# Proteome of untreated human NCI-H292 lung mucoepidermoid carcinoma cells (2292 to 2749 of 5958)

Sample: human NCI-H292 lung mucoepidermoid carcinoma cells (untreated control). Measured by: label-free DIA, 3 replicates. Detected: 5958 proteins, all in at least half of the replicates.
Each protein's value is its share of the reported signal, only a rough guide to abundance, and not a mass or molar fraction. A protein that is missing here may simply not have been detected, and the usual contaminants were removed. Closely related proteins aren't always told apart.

CASP4 (Caspase-4): 60 ppm; PML (Protein PML): 60 ppm; NSFL1C (NSFL1 cofactor p47): 60 ppm; AFG2A (ATPase family gene 2 protein homolog A): 60 ppm; SKIC8 (Superkiller complex protein 8): 60 ppm; SCAMP1 (Secretory carrier-associated membrane protein 1): 60 ppm; ISOC2 (Isochorismatase domain-containing protein 2): 60 ppm; PARVA (Alpha-parvin): 60 ppm; UBXN7 (UBX domain-containing protein 7): 60 ppm; MPZL2 (Myelin protein zero-like protein 2): 60 ppm; TPD52L1 (Tumor protein D53): 60 ppm; ANKRD2 (Ankyrin repeat domain-containing protein 2): 60 ppm; B4GALT1 (Beta-1,4-galactosyltransferase 1): 60 ppm; STBD1 (Starch-binding domain-containing protein 1): 60 ppm; RICTOR (Rapamycin-insensitive companion of mTOR): 60 ppm; RNF114 (E3 ubiquitin-protein ligase RNF114): 60 ppm; CUL4B (Cullin-4B): 60 ppm; SUMF2 (Inactive C-alpha-formylglycine-generating enzyme 2): 60 ppm; ABHD14B (Putative protein-lysine deacylase ABHD14B): 59 ppm; SNX5 (Sorting nexin-5): 59 ppm.
LTV1 (Protein LTV1 homolog): 59 ppm; RTKN (Rhotekin): 59 ppm; KIAA1143 (Uncharacterized protein KIAA1143): 59 ppm; ATG3 (Ubiquitin-like-conjugating enzyme ATG3): 59 ppm; FADD (FAS-associated death domain protein): 59 ppm; TMEM256 (Transmembrane protein 256): 59 ppm; HNRNPA1L2 (Heterogeneous nuclear ribonucleoprotein A1-like 2): 59 ppm; EXOSC6 (Exosome complex component MTR3): 59 ppm; DDX50 (ATP-dependent RNA helicase DDX50): 59 ppm; SAMM50 (Sorting and assembly machinery component 50 homolog): 59 ppm; GAR1 (H/ACA ribonucleoprotein complex subunit 1): 59 ppm; ABHD10 (Palmitoyl-protein thioesterase ABHD10, mitochondrial): 59 ppm; HEBP1 (Heme-binding protein 1): 59 ppm; TOR1A (Torsin-1A): 59 ppm; MAPK13 (Mitogen-activated protein kinase 13): 59 ppm; TRIR (Telomerase RNA component interacting RNase): 59 ppm; GADD45GIP1 (Large ribosomal subunit protein mL64): 59 ppm; TRMT112 (Multifunctional methyltransferase subunit TRM112-like protein): 59 ppm; AGO3/AGO2/AGO1 (Protein argonaute-3): 59 ppm; BRPF1 (Peregrin): 59 ppm.
ZFPL1 (Zinc finger protein-like 1): 59 ppm; RFC3 (Replication factor C subunit 3): 59 ppm; TNPO3 (Transportin-3): 59 ppm; RSL24D1 (Probable ribosome biogenesis protein RLP24): 59 ppm; PRC1 (Protein regulator of cytokinesis 1): 59 ppm; TMEM43 (Transmembrane protein 43): 59 ppm; LUC7L3 (Luc7-like protein 3): 58 ppm; NCOA5 (Nuclear receptor coactivator 5): 58 ppm; SLC44A1 (Choline transporter-like protein 1): 58 ppm; WDR18 (WD repeat-containing protein 18): 58 ppm; SCD (Stearoyl-CoA desaturase): 58 ppm; FKBP10 (Peptidyl-prolyl cis-trans isomerase FKBP10): 58 ppm; MRPS23 (Small ribosomal subunit protein mS23): 58 ppm; EXOSC7 (Exosome complex component RRP42): 58 ppm; SERPINB6 (Serpin B6): 58 ppm; MAPK1 (Mitogen-activated protein kinase 1): 58 ppm; LAMTOR1 (Ragulator complex protein LAMTOR1): 58 ppm; ZW10 (Centromere/kinetochore protein zw10 homolog): 58 ppm; INPP4B (Inositol polyphosphate 4-phosphatase type II): 58 ppm; MYEF2 (Myelin expression factor 2): 58 ppm.
COG1 (Conserved oligomeric Golgi complex subunit 1): 58 ppm; VPS26B (Vacuolar protein sorting-associated protein 26B): 58 ppm; RBM6 (RNA-binding protein 6): 58 ppm; SUPT5H (Transcription elongation factor SPT5): 58 ppm; NKRF (NF-kappa-B-repressing factor): 58 ppm; MRPL9 (Large ribosomal subunit protein bL9m): 58 ppm; TRNT1 (CCA tRNA nucleotidyltransferase 1, mitochondrial): 58 ppm; HEATR1 (HEAT repeat-containing protein 1): 58 ppm; PTK2 (Focal adhesion kinase 1): 58 ppm; KDM3B (Lysine-specific demethylase 3B): 58 ppm; SLC12A6/SLC12A4 (Solute carrier family 12 member 6): 58 ppm; APOO (MICOS complex subunit MIC26): 58 ppm; IRF2BPL (Probable E3 ubiquitin-protein ligase IRF2BPL): 58 ppm; TBC1D15 (TBC1 domain family member 15): 57 ppm; SAMD9 (Sterile alpha motif domain-containing protein 9): 57 ppm; KPNA1 (Importin subunit alpha-5): 57 ppm; MRPL37 (Large ribosomal subunit protein mL37): 57 ppm; NDUFB7 (NADH dehydrogenase [ubiquinone] 1 beta subcomplex subunit 7): 57 ppm; SLC12A4 (Solute carrier family 12 member 4): 57 ppm; BANF1 (Barrier-to-autointegration factor): 57 ppm.
DHTKD1 (2-oxoadipate dehydrogenase complex component E1): 57 ppm; ANKRD30B (Ankyrin repeat domain-containing protein 30B): 57 ppm; DHFR (Dihydrofolate reductase): 57 ppm; SLC30A1 (Proton-coupled zinc antiporter SLC30A1): 57 ppm; DCK (Deoxycytidine kinase): 57 ppm; NUP50 (Nuclear pore complex protein Nup50): 57 ppm; PRPF38A (Pre-mRNA-splicing factor 38A): 57 ppm; PDPR (Pyruvate dehydrogenase phosphatase regulatory subunit, mitochondrial): 57 ppm; GIT1 (ARF GTPase-activating protein GIT1): 57 ppm; SREK1 (Splicing regulatory glutamine/lysine-rich protein 1): 57 ppm; PGK2 (Phosphoglycerate kinase 2): 57 ppm, seen in 2 of 3; NOP10 (H/ACA ribonucleoprotein complex subunit 3): 57 ppm; BUD31 (Protein BUD31 homolog): 57 ppm; LPCAT1 (Lysophosphatidylcholine acyltransferase 1): 57 ppm; RAB34 (Ras-related protein Rab-34): 57 ppm; CTBP1 (C-terminal-binding protein 1): 57 ppm; CNPY3 (Protein canopy homolog 3): 57 ppm; IVNS1ABP (Influenza virus NS1A-binding protein): 57 ppm; ZC3H14 (Zinc finger CCCH domain-containing protein 14): 57 ppm; EMC7 (Endoplasmic reticulum membrane protein complex subunit 7): 57 ppm.
HIBCH (3-hydroxyisobutyryl-CoA hydrolase, mitochondrial): 57 ppm; TBL1XR1 (F-box-like/WD repeat-containing protein TBL1XR1): 57 ppm; CUX1 (Homeobox protein cut-like 1): 57 ppm; NDUFB6 (NADH dehydrogenase [ubiquinone] 1 beta subcomplex subunit 6): 57 ppm; STAG2 (Cohesin subunit SA-2): 56 ppm; SUPV3L1 (ATP-dependent RNA helicase SUPV3L1, mitochondrial): 56 ppm; COPG2 (Coatomer subunit gamma-2): 56 ppm; RNMT (mRNA cap guanine-N(7) methyltransferase): 56 ppm; NADSYN1 (Glutamine-dependent NAD(+) synthetase): 56 ppm; BRI3BP (BRI3-binding protein): 56 ppm; HSPA13 (Heat shock 70 kDa protein 13): 56 ppm; DDX20 (Probable ATP-dependent RNA helicase DDX20): 56 ppm; FAHD2B/FAHD2A (Oxaloacetate tautomerase FAHD2B, mitochondrial): 56 ppm; BCAR1 (Breast cancer anti-estrogen resistance protein 1): 56 ppm; TMEM70 (Transmembrane protein 70, mitochondrial): 56 ppm; MARCKS (Myristoylated alanine-rich C-kinase substrate): 56 ppm; KCTD12 (BTB/POZ domain-containing protein KCTD12): 56 ppm; QRICH1 (Transcriptional regulator QRICH1): 56 ppm; PARL (Presenilin-associated rhomboid-like protein, mitochondrial): 56 ppm; ANAPC2 (Anaphase-promoting complex subunit 2): 56 ppm.
SSH1 (Protein phosphatase Slingshot homolog 1): 56 ppm; LCMT1 (Leucine carboxyl methyltransferase 1): 56 ppm; SEPTIN8 (Septin-8): 56 ppm; RAB3GAP2 (Rab3 GTPase-activating protein non-catalytic subunit): 56 ppm; HBS1L (HBS1-like protein): 56 ppm; CLDN7 (Claudin-7): 56 ppm; MAPK14 (Mitogen-activated protein kinase 14): 55 ppm; RAVER1 (Ribonucleoprotein PTB-binding 1): 55 ppm; NOL9 (Polynucleotide 5'-hydroxyl-kinase NOL9): 55 ppm; IMPDH1 (Inosine-5'-monophosphate dehydrogenase 1): 55 ppm; CUL5 (Cullin-5): 55 ppm; SMARCC1 (SWI/SNF complex subunit SMARCC1): 55 ppm; RNF214 (RING finger protein 214): 55 ppm; COX5B (Cytochrome c oxidase subunit 5B, mitochondrial): 55 ppm; THYN1 (Thymocyte nuclear protein 1): 55 ppm; KIFC2 (Kinesin-like protein KIFC2): 55 ppm; SLC25A15 (Mitochondrial ornithine transporter 1): 55 ppm; RBM22 (Pre-mRNA-splicing factor RBM22): 55 ppm; GLT8D1 (Glycosyltransferase 8 domain-containing protein 1): 55 ppm; BDH1 (D-beta-hydroxybutyrate dehydrogenase, mitochondrial): 55 ppm.
BAG1 (BAG family molecular chaperone regulator 1): 55 ppm; MPHOSPH6 (M-phase phosphoprotein 6): 55 ppm; ZDHHC13 (Palmitoyltransferase ZDHHC13): 55 ppm; ILKAP (Integrin-linked kinase-associated serine/threonine phosphatase 2C): 55 ppm; RBM10 (RNA-binding protein 10): 55 ppm; PLOD3 (Multifunctional procollagen lysine hydroxylase and glycosyltransferase LH3): 55 ppm; RETREG3 (Reticulophagy regulator 3): 55 ppm; EXOSC5 (Exosome complex component RRP46): 55 ppm; GOLGB1 (Golgin subfamily B member 1): 55 ppm; MYO1D (Unconventional myosin-Id): 55 ppm; UPP1 (Uridine phosphorylase 1): 55 ppm; PPP2R2A (Serine/threonine-protein phosphatase 2A 55 kDa regulatory subunit B alpha isoform): 55 ppm; WASL (Actin nucleation-promoting factor WASL): 55 ppm; VKORC1L1 (Vitamin K epoxide reductase complex subunit 1-like protein 1): 55 ppm; MRPS27 (Small ribosomal subunit protein mS27): 55 ppm; WDR70 (WD repeat-containing protein 70): 55 ppm; CARS2 (Probable cysteine--tRNA ligase, mitochondrial): 55 ppm; ROCK2 (Rho-associated protein kinase 2): 55 ppm; ARMCX3 (Armadillo repeat-containing X-linked protein 3): 55 ppm; EFL1 (Elongation factor-like GTPase 1): 55 ppm.
RRP1 (Ribosomal RNA processing protein 1 homolog A): 55 ppm; CLPTM1 (Putative lipid scramblase CLPTM1): 55 ppm; PTPRF (Receptor-type tyrosine-protein phosphatase F): 55 ppm; DLG5 (Disks large homolog 5): 55 ppm; SPC25 (Kinetochore protein Spc25): 55 ppm; TRAM1 (Translocating chain-associated membrane protein 1): 54 ppm; LLPH (Protein LLP homolog): 54 ppm; SPATS2L (SPATS2-like protein): 54 ppm; MT-ATP8 (ATP synthase F(0) complex subunit 8): 54 ppm; UBXN6 (UBX domain-containing protein 6): 54 ppm; ZCCHC8 (Zinc finger CCHC domain-containing protein 8): 54 ppm; PITPNA (Phosphatidylinositol transfer protein alpha isoform): 54 ppm; ALG5 (Dolichyl-phosphate beta-glucosyltransferase): 54 ppm; ACY1 (Aminoacylase-1): 54 ppm; GUK1 (Guanylate kinase): 54 ppm; LAS1L (Ribosomal biogenesis protein LAS1L): 54 ppm; FBP1 (Fructose-1,6-bisphosphatase 1): 54 ppm; NOL7 (U3 small nucleolar RNA-associated protein NOL7): 54 ppm; HAS1 (Hyaluronan synthase 1): 54 ppm; MRPL16 (Large ribosomal subunit protein uL16m): 54 ppm.
WASF2 (Actin-binding protein WASF2): 54 ppm; GPX8 (Probable glutathione peroxidase 8): 54 ppm; PAFAH1B3 (Platelet-activating factor acetylhydrolase IB subunit alpha1): 54 ppm; PTRH2 (Peptidyl-tRNA hydrolase 2, mitochondrial): 54 ppm; ITPRID2 (Protein ITPRID2): 54 ppm; YTHDC1 (YTH domain-containing protein 1): 54 ppm; TRIM21 (E3 ubiquitin-protein ligase TRIM21): 54 ppm; LIG3 (DNA ligase 3): 54 ppm; MRPS26 (Small ribosomal subunit protein mS26): 54 ppm; FAR1 (Fatty acyl-CoA reductase 1): 54 ppm; LAMB3 (Laminin subunit beta-3): 54 ppm; Q6ZSR9 (Uncharacterized protein FLJ45252): 54 ppm; AARSD1 (Alanyl-tRNA editing protein Aarsd1): 54 ppm; DNAJC3 (DnaJ homolog subfamily C member 3): 54 ppm; PELO (Protein pelota homolog): 54 ppm; XPOT (Exportin-T): 54 ppm; PCCA (Propionyl-CoA carboxylase alpha chain, mitochondrial): 54 ppm; RDH13 (Retinol dehydrogenase 13): 54 ppm; MRI1 (Methylthioribose-1-phosphate isomerase): 54 ppm; FHOD1 (FH1/FH2 domain-containing protein 1): 54 ppm.
PCK2 (Phosphoenolpyruvate carboxykinase [GTP], mitochondrial): 53 ppm; CD2BP2 (CD2 antigen cytoplasmic tail-binding protein 2): 53 ppm; PVR (Poliovirus receptor): 53 ppm; LGALS1 (Galectin-1): 53 ppm; MCU (Calcium uniporter protein, mitochondrial): 53 ppm; MTA1 (Metastasis-associated protein MTA1): 53 ppm; DPM3 (Dolichol-phosphate mannosyltransferase subunit 3): 53 ppm; FBXO2 (F-box only protein 2): 53 ppm; B4GALT5 (Beta-1,4-galactosyltransferase 5): 53 ppm; GPAA1 (GPI-anchor transamidase component GPAA1): 53 ppm; LIMCH1 (LIM and calponin homology domains-containing protein 1): 53 ppm; SAAL1 (Protein SAAL1): 53 ppm; SGTA (Small glutamine-rich tetratricopeptide repeat-containing protein alpha): 53 ppm; ENOPH1 (Enolase-phosphatase E1): 53 ppm; CPSF1 (Cleavage and polyadenylation specificity factor subunit 1): 53 ppm; ACAD9 (Complex I assembly factor ACAD9, mitochondrial): 53 ppm; ALDH5A1 (Succinate-semialdehyde dehydrogenase, mitochondrial): 53 ppm; SLC25A1 (Tricarboxylate transport protein, mitochondrial): 53 ppm; ATP6V0A1 (V-type proton ATPase 116 kDa subunit a 1): 53 ppm; NUDT21 (Cleavage and polyadenylation specificity factor subunit 5): 53 ppm.
TK1 (Thymidine kinase, cytosolic): 53 ppm; HMOX2 (Heme oxygenase 2): 53 ppm; BASP1 (Brain acid soluble protein 1): 53 ppm; EBP (3-beta-hydroxysteroid-Delta(8),Delta(7)-isomerase): 53 ppm; UTP14A (U3 small nucleolar RNA-associated protein 14 homolog A): 53 ppm; CYB5R1 (NADH-cytochrome b5 reductase 1): 53 ppm; PPP2R5C (Serine/threonine-protein phosphatase 2A 56 kDa regulatory subunit gamma isoform): 53 ppm; FRG1 (Protein FRG1): 53 ppm; KBTBD3 (Kelch repeat and BTB domain-containing protein 3): 53 ppm; RNASEH2A (Ribonuclease H2 subunit A): 53 ppm; PRKCD (Protein kinase C delta type): 53 ppm; RB1 (Retinoblastoma-associated protein): 53 ppm; SLC25A18/SLC25A22 (Mitochondrial glutamate carrier 2): 53 ppm; BICD2 (Protein bicaudal D homolog 2): 53 ppm; GPKOW (G-patch domain and KOW motifs-containing protein): 53 ppm; NXF1 (Nuclear RNA export factor 1): 53 ppm; OBSL1 (Obscurin-like protein 1): 53 ppm; CSNK1D/CSNK1E (Casein kinase I isoform delta): 53 ppm; RDH11 (Retinol dehydrogenase 11): 52 ppm; RAP1A (Ras-related protein Rap-1A): 52 ppm.
ELOVL1 (Very long chain fatty acid elongase 1): 52 ppm; CUL3 (Cullin-3): 52 ppm; SPAG9 (C-Jun-amino-terminal kinase-interacting protein 4): 52 ppm; LPCAT2 (Lysophosphatidylcholine acyltransferase 2): 52 ppm; ASPSCR1 (Tether containing UBX domain for GLUT4): 52 ppm; GFM2 (Ribosome-releasing factor 2, mitochondrial): 52 ppm; TUBB3 (Tubulin beta-3 chain): 52 ppm; RPP40 (Ribonuclease P protein subunit p40): 52 ppm; ASNS (Asparagine synthetase [glutamine-hydrolyzing]): 52 ppm; LRRFIP1 (Leucine-rich repeat flightless-interacting protein 1): 52 ppm; PITPNB (Phosphatidylinositol transfer protein beta isoform): 52 ppm; PROSER2 (Proline and serine-rich protein 2): 52 ppm; STX5 (Syntaxin-5): 52 ppm; CNOT2 (CCR4-NOT transcription complex subunit 2): 52 ppm; CGN (Cingulin): 52 ppm; MOB4 (MOB-like protein phocein): 52 ppm; TARS2 (Threonine--tRNA ligase, mitochondrial): 52 ppm; PHF6 (PHD finger protein 6): 52 ppm; MTHFD2 (Bifunctional methylenetetrahydrofolate dehydrogenase/cyclohydrolase, mitochondrial): 52 ppm; TAOK3 (Serine/threonine-protein kinase TAO3): 52 ppm.
NDUFV2 (NADH dehydrogenase [ubiquinone] flavoprotein 2, mitochondrial): 52 ppm; RRP12 (RRP12-like protein): 52 ppm; PSMB10 (Proteasome subunit beta type-10): 52 ppm; PPFIBP1 (Liprin-beta-1): 52 ppm; MKI67 (Proliferation marker protein Ki-67): 52 ppm; CHMP4A (Charged multivesicular body protein 4a): 52 ppm; GTF3C4 (General transcription factor 3C polypeptide 4): 52 ppm; UBE2Z (Ubiquitin-conjugating enzyme E2 Z): 52 ppm; OGFR (Opioid growth factor receptor): 52 ppm; TUBA3C/TUBA3D/TUBA3E (Tubulin alpha-3C chain): 52 ppm; GOSR1 (Golgi SNAP receptor complex member 1): 52 ppm; NUDT4 (Diphosphoinositol polyphosphate phosphohydrolase 2): 51 ppm; GEMIN4 (Gem-associated protein 4): 51 ppm; UNG (Uracil-DNA glycosylase): 51 ppm; FYCO1 (FYVE and coiled-coil domain-containing protein 1): 51 ppm; PPP1R18 (Phostensin): 51 ppm; LUC7L (Putative RNA-binding protein Luc7-like 1): 51 ppm; DCTN4 (Dynactin subunit 4): 51 ppm; YES1 (Tyrosine-protein kinase Yes): 51 ppm; CDC123 (Translation initiation factor eIF2 assembly protein): 51 ppm.
AGL (Glycogen debranching enzyme): 51 ppm; GOLGA2 (Golgin subfamily A member 2): 51 ppm; CXorf38 (Uncharacterized protein CXorf38): 51 ppm; RCOR1 (REST corepressor 1): 51 ppm; OXSM (3-oxoacyl-[acyl-carrier-protein] synthase, mitochondrial): 51 ppm; NUP214 (Nuclear pore complex protein Nup214): 51 ppm; PLPBP (Pyridoxal phosphate homeostasis protein): 51 ppm; LRRC40 (Leucine-rich repeat-containing protein 40): 51 ppm; HNRNPCL3/HNRNPCL1/HNRNPCL4 (Heterogeneous nuclear ribonucleoprotein C-like 3): 51 ppm; SAP30BP (SAP30-binding protein): 51 ppm; GOLGA4 (Golgin subfamily A member 4): 51 ppm; BROX (BRO1 domain-containing protein BROX): 51 ppm; CDK5RAP3 (CDK5 regulatory subunit-associated protein 3): 51 ppm; PLEKHF1 (Pleckstrin homology domain-containing family F member 1): 51 ppm; PTPN23 (Tyrosine-protein phosphatase non-receptor type 23): 51 ppm; EXOC7 (Exocyst complex component 7): 51 ppm; CMTM6 (CKLF-like MARVEL transmembrane domain-containing protein 6): 51 ppm; SCD5 (Stearoyl-CoA desaturase 5): 51 ppm; FRMD8 (FERM domain-containing protein 8): 51 ppm; LRPAP1 (Alpha-2-macroglobulin receptor-associated protein): 51 ppm.
OTUD6B (Deubiquitinase OTUD6B): 51 ppm; PSTPIP2 (Proline-serine-threonine phosphatase-interacting protein 2): 51 ppm; METTL1 (tRNA (guanine-N(7)-)-methyltransferase): 50 ppm; MPG (DNA-3-methyladenine glycosylase): 50 ppm; UQCRFS1 (Cytochrome b-c1 complex subunit Rieske, mitochondrial): 50 ppm; COL14A1 (Collagen alpha-1(XIV) chain): 50 ppm; MRPL22 (Large ribosomal subunit protein uL22m): 50 ppm; SLC44A2 (Choline transporter-like protein 2): 50 ppm; RRAS (Ras-related protein R-Ras): 50 ppm; COPS6 (COP9 signalosome complex subunit 6): 50 ppm; SURF1 (Surfeit locus protein 1): 50 ppm; FXR2 (RNA-binding protein FXR2): 50 ppm; SLC25A22 (Mitochondrial glutamate carrier 1): 50 ppm; CHMP4C (Charged multivesicular body protein 4c): 50 ppm; PPIL3 (Peptidyl-prolyl cis-trans isomerase-like 3): 50 ppm; RRP9 (U3 small nucleolar RNA-interacting protein 2): 50 ppm; RIOK2 (Serine/threonine-protein kinase RIO2): 50 ppm; LBR (Delta(14)-sterol reductase LBR): 50 ppm; TSG101 (Tumor susceptibility gene 101 protein): 50 ppm; RASAL2 (Ras GTPase-activating protein nGAP): 50 ppm.
LSM12 (Protein LSM12): 50 ppm; NECTIN1 (Nectin-1): 50 ppm; PPP6R1 (Serine/threonine-protein phosphatase 6 regulatory subunit 1): 50 ppm; DAXX (Death domain-associated protein 6): 50 ppm; MRPL20 (Large ribosomal subunit protein bL20m): 50 ppm; CISD1 (CDGSH iron-sulfur domain-containing protein 1): 50 ppm; ABRAXAS2 (BRISC complex subunit Abraxas 2): 50 ppm; UBR7 (Putative E3 ubiquitin-protein ligase UBR7): 50 ppm; GMPPB (Mannose-1-phosphate guanylyltransferase catalytic subunit beta): 50 ppm; PDS5B (Sister chromatid cohesion protein PDS5 homolog B): 50 ppm; FAM98A (Protein FAM98A): 50 ppm; PFKFB2 (6-phosphofructo-2-kinase/fructose-2,6-bisphosphatase 2): 50 ppm; PROCR (Endothelial protein C receptor): 50 ppm; MTCH1 (Mitochondrial carrier homolog 1): 50 ppm; FAM91A1 (Protein FAM91A1): 50 ppm; HEATR5B (HEAT repeat-containing protein 5B): 50 ppm; PDCD5 (Programmed cell death protein 5): 50 ppm; GLYR1 (Cytokine-like nuclear factor N-PAC): 50 ppm; PARN (Poly(A)-specific ribonuclease PARN): 49 ppm; RAB4A (Ras-related protein Rab-4A): 49 ppm.
NAA25 (N-alpha-acetyltransferase 25, NatB auxiliary subunit): 49 ppm; H1-10 (Histone H1.10): 49 ppm; ATXN2 (Ataxin-2): 49 ppm; OTULIN (Ubiquitin thioesterase otulin): 49 ppm; TYMS (Thymidylate synthase): 49 ppm; RBBP6 (E3 ubiquitin-protein ligase RBBP6): 49 ppm; SCAMP2 (Secretory carrier-associated membrane protein 2): 49 ppm; STAT2 (Signal transducer and activator of transcription 2): 49 ppm; CWC27 (Spliceosome-associated protein CWC27 homolog): 49 ppm; CCDC88A (Girdin): 49 ppm; MARCHF5 (E3 ubiquitin-protein ligase MARCHF5): 49 ppm; SYAP1 (Synapse-associated protein 1): 49 ppm; RCL1 (RNA 3'-terminal phosphate cyclase-like protein): 49 ppm; FASTKD2 (FAST kinase domain-containing protein 2, mitochondrial): 49 ppm; ADSL (Adenylosuccinate lyase): 49 ppm; MPST (3-mercaptopyruvate sulfurtransferase): 49 ppm; CYSRT1 (Cysteine-rich tail protein 1): 49 ppm; PRP4K (Serine/threonine-protein kinase PRP4 homolog): 49 ppm; REPS1 (RalBP1-associated Eps domain-containing protein 1): 49 ppm; OVCA2 (Esterase OVCA2): 49 ppm.
MAIP1 (m-AAA protease-interacting protein 1, mitochondrial): 49 ppm; NT5C3A (Cytosolic 5'-nucleotidase 3A): 49 ppm; ZNF622 (Cytoplasmic 60S subunit biogenesis factor ZNF622): 49 ppm; FAM83B (Protein FAM83B): 49 ppm; HEXA (Beta-hexosaminidase subunit alpha): 49 ppm; HEXB (Beta-hexosaminidase subunit beta): 49 ppm; GYS1 (Glycogen [starch] synthase, muscle): 49 ppm; DNAJC13 (DnaJ homolog subfamily C member 13): 49 ppm; STK3 (Serine/threonine-protein kinase 3): 49 ppm; BMS1 (Ribosome biogenesis protein BMS1 homolog): 49 ppm; ARHGEF16 (Rho guanine nucleotide exchange factor 16): 48 ppm; EML3 (Echinoderm microtubule-associated protein-like 3): 48 ppm; RSF1 (Remodeling and spacing factor 1): 48 ppm; ITPRIP (Inositol 1,4,5-trisphosphate receptor-interacting protein): 48 ppm; CDK2 (Cyclin-dependent kinase 2): 48 ppm; MTPAP (Poly(A) RNA polymerase, mitochondrial): 48 ppm; STAM (Signal transducing adapter molecule 1): 48 ppm; PPFIA1 (Liprin-alpha-1): 48 ppm; RIF1 (Telomere-associated protein RIF1): 48 ppm; MYO5C/MYO5A (Unconventional myosin-Vc): 48 ppm.
NUFIP2 (FMR1-interacting protein NUFIP2): 48 ppm; COG7 (Conserved oligomeric Golgi complex subunit 7): 48 ppm; MST1R (Macrophage-stimulating protein receptor): 48 ppm; LSS (Lanosterol synthase): 48 ppm; CCDC50 (Coiled-coil domain-containing protein 50): 48 ppm; EPHA1 (Ephrin type-A receptor 1): 48 ppm; MRPS18A (Large ribosomal subunit protein mL66): 48 ppm; SUZ12 (Polycomb protein SUZ12): 48 ppm; HACD2 (Very-long-chain (3R)-3-hydroxyacyl-CoA dehydratase 2): 48 ppm; AXL (Tyrosine-protein kinase receptor UFO): 48 ppm; RAB3GAP1 (Rab3 GTPase-activating protein catalytic subunit): 48 ppm; WDHD1 (WD repeat and HMG-box DNA-binding protein 1): 48 ppm; TBC1D5 (TBC1 domain family member 5): 48 ppm; RTF2 (Replication termination factor 2): 48 ppm; MEMO1 (Protein MEMO1): 48 ppm; CTDP1 (RNA polymerase II subunit A C-terminal domain phosphatase): 48 ppm; NACC1 (Nucleus accumbens-associated protein 1): 48 ppm; GBA1 (Lysosomal acid glucosylceramidase): 48 ppm; NSUN4 (5-cytosine rRNA methyltransferase NSUN4): 47 ppm; ITCH (E3 ubiquitin-protein ligase Itchy homolog): 47 ppm.
SCYL2 (SCY1-like protein 2): 47 ppm; COPS7A (COP9 signalosome complex subunit 7a): 47 ppm; EIF2B1 (Translation initiation factor eIF2B subunit alpha): 47 ppm; EEFSEC (Selenocysteine-specific elongation factor): 47 ppm; WAPL (Wings apart-like protein homolog): 47 ppm; UROD (Uroporphyrinogen decarboxylase): 47 ppm; AKR7A2 (Aflatoxin B1 aldehyde reductase member 2): 47 ppm; PTPN12 (Tyrosine-protein phosphatase non-receptor type 12): 47 ppm; FRYL (Protein furry homolog-like): 47 ppm; POLE3 (DNA polymerase epsilon subunit 3): 47 ppm; PPP1R7 (Protein phosphatase 1 regulatory subunit 7): 47 ppm; ARMC10 (Armadillo repeat-containing protein 10): 47 ppm; NOP14 (Nucleolar protein 14): 47 ppm; AATF (Protein AATF): 47 ppm; KIF2A (Kinesin-like protein KIF2A): 47 ppm; NDUFB9 (NADH dehydrogenase [ubiquinone] 1 beta subcomplex subunit 9): 47 ppm; UBE3A (Ubiquitin-protein ligase E3A): 47 ppm; TMEM126A (Transmembrane protein 126A): 47 ppm; ACBD6 (Acyl-CoA-binding domain-containing protein 6): 47 ppm; SLC25A12 (Electrogenic aspartate/glutamate antiporter SLC25A12, mitochondrial): 47 ppm.
GET4 (Golgi to ER traffic protein 4 homolog): 47 ppm; AASS (Alpha-aminoadipic semialdehyde synthase, mitochondrial): 47 ppm; TRIP12 (E3 ubiquitin-protein ligase TRIP12): 47 ppm; EFEMP1 (EGF-containing fibulin-like extracellular matrix protein 1): 47 ppm; NBPF12 (NBPF family member NBPF12): 47 ppm; ARFGAP1 (ADP-ribosylation factor GTPase-activating protein 1): 47 ppm; KRI1 (Protein KRI1 homolog): 47 ppm; XIAP (E3 ubiquitin-protein ligase XIAP): 47 ppm; GOLM1 (Golgi membrane protein 1): 47 ppm; CNOT3 (CCR4-NOT transcription complex subunit 3): 47 ppm; OCRL (Inositol polyphosphate 5-phosphatase OCRL): 47 ppm; STRBP (Spermatid perinuclear RNA-binding protein): 47 ppm; MAOA (Amine oxidase [flavin-containing] A): 47 ppm; USP8 (Ubiquitin carboxyl-terminal hydrolase 8): 47 ppm; UBE2Q1 (Ubiquitin-conjugating enzyme E2 Q1): 47 ppm; CCDC127 (Coiled-coil domain-containing protein 127): 47 ppm; RIPOR1 (Rho family-interacting cell polarization regulator 1): 47 ppm; RBBP5 (Retinoblastoma-binding protein 5): 47 ppm; MAP2K4 (Dual specificity mitogen-activated protein kinase kinase 4): 47 ppm; MRPS15 (Small ribosomal subunit protein uS15m): 47 ppm.
COX7A2L (Cytochrome c oxidase subunit 7A2-like, mitochondrial): 47 ppm; RRP7A (Ribosomal RNA-processing protein 7 homolog A): 47 ppm; MAPRE2 (Microtubule-associated protein RP/EB family member 2): 46 ppm; MMUT (Methylmalonyl-CoA mutase, mitochondrial): 46 ppm; IFI16 (Gamma-interferon-inducible protein 16): 46 ppm; NECTIN2 (Nectin-2): 46 ppm; UNC13D (Protein unc-13 homolog D): 46 ppm; NDUFS4 (NADH dehydrogenase [ubiquinone] iron-sulfur protein 4, mitochondrial): 46 ppm; PYCR1 (Pyrroline-5-carboxylate reductase 1, mitochondrial): 46 ppm; RNF213 (E3 ubiquitin-protein ligase RNF213): 46 ppm; ODR4 (Protein odr-4 homolog): 46 ppm; CC2D1A (Coiled-coil and C2 domain-containing protein 1A): 46 ppm; PCYT2 (Ethanolamine-phosphate cytidylyltransferase): 46 ppm; SHC1 (SHC-transforming protein 1): 46 ppm; ANAPC7 (Anaphase-promoting complex subunit 7): 46 ppm; COMTD1 (Catechol O-methyltransferase domain-containing protein 1): 46 ppm; NELFB (Negative elongation factor B): 46 ppm; VPS45 (Vacuolar protein sorting-associated protein 45): 46 ppm.